## Mus musculus Radil, Ras-associating and dilute domain-containing protein

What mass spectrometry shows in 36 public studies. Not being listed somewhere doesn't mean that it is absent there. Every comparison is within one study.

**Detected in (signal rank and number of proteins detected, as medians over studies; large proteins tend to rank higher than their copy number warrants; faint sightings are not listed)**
round spermatids  rank 100 of 5200 (1 study)
testis  rank 1900 of 6600 (6 studies, 750 to 4400)
skeletal muscle  rank 2000 of 3200 (1 study)
lung  rank 3300 of 6000 (10 studies, middle half 2500 to 3600)
primary neurons  rank 4200 of 9200 (1 study)
MH22a cells  rank 3700 of 6300 (1 study)
sciatic nerve  rank 3800 of 6700 (2 studies, 2900 to 4800)
striatum  rank 4000 of 6700 (2 studies, 3200 to 4800)
retina  rank 4000 of 6500 (2 studies, 3900 to 4000)
subcutaneous adipose tissue  rank 4800 of 8700 (1 study)
brown adipose tissue  rank 4800 of 7900 (1 study)
cerebellum  rank 4500 of 6900 (1 study)
cerebral cortex  rank 5600 of 8600 (1 study)
visceral adipose tissue  rank 5600 of 8700 (1 study)
brain  rank 6400 of 9900 (1 study)

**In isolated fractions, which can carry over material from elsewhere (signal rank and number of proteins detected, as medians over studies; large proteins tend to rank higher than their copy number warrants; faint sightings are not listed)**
lung, nuclear extract  rank 2200 of 7400 (1 study)

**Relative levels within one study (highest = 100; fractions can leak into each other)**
sciatic nerve 100, paw skin 17, dorsal root ganglion 15, dorsal spinal cord 14

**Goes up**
day 3 vs day 0 of reprogramming, CYLD-deficient, in mouse embryonic fibroblasts and early iPSC colonies during reprogramming with Yamanaka factors: 2-fold (n=3)
48 h of epiblast-like cell induction vs untreated, in mouse embryonic stem cells (E14TG2a) differentiated towards epiblast-like cells: 1.7-fold (n=4)
72 h of epiblast-like cell induction vs untreated, in mouse embryonic stem cells (E14TG2a) differentiated towards epiblast-like cells: 1.5-fold (n=4)

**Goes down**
tirapazamine-resistant subline (kept in 5 µM tirapazamine) vs parental line, in mouse MH22a hepatoma cells: 2-fold (n=3)
Stra8-Cre Rnu11 (U11 snRNA) knockout vs control, in testes of postnatal day 14 mice: 2-fold (n=3)

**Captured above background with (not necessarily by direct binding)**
Homer1 intrabody-TurboID vs control TurboID, in biotinylated proteins captured from hippocampal CA1 pyramidal neurons of mice: 4.2-fold (n=4)

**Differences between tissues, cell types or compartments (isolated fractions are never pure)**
cranial vs spinal motor neurons, both untreated at 0 h, in Mus musculus: 1.6-fold higher (n=2)
lung vs liver, ZT7, in Mus musculus nuclear extract: quantified only in Lung ZT7 (n=3)
lung vs liver, ZT10, in Mus musculus nuclear extract: quantified only in Lung ZT10 (n=3)

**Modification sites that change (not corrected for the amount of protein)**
S206 phosphorylation (UID49244): 1 Gy X-rays vs unirradiated, 5 min after irradiation, in mouse IB10 embryonic stem cells: 1.8-fold lower (n=6)
S206 phosphorylation (UID49244): 1 Gy X-rays vs unirradiated, 0.5 h after irradiation, in mouse IB10 embryonic stem cells: 1.5-fold lower (n=6)
S216 phosphorylation (UID119960): 0.1 Gy X-rays vs unirradiated, 0.5 h after irradiation, in mouse IB10 embryonic stem cells: 1.6-fold lower (n=6)
S235 phosphorylation (Q69Z89): BCNU and auranofin (2 h) vs untreated, both stimulated with insulin, in 3T3-L1 adipocytes differentiated in culture from fibroblasts: 1.5-fold lower (n=4)
S235 phosphorylation (Q69Z89): dexamethasone vs untreated, both insulin-stimulated, in mouse 3T3-L1 adipocytes differentiated in culture: 1.8-fold lower (n=4)
S235 phosphorylation (Q69Z89): dexamethasone vs untreated, both unstimulated, in mouse 3T3-L1 adipocytes differentiated in culture: 2.1-fold lower (n=4)
S248 phosphorylation (Q69Z89): BCNU and auranofin (2 h) vs untreated, both stimulated with insulin, in 3T3-L1 adipocytes differentiated in culture from fibroblasts: 2-fold lower (n=4)
Y858 phosphorylation (Q69Z89): dexamethasone vs untreated, both unstimulated, in mouse 3T3-L1 adipocytes differentiated in culture: 2.5-fold lower (n=4)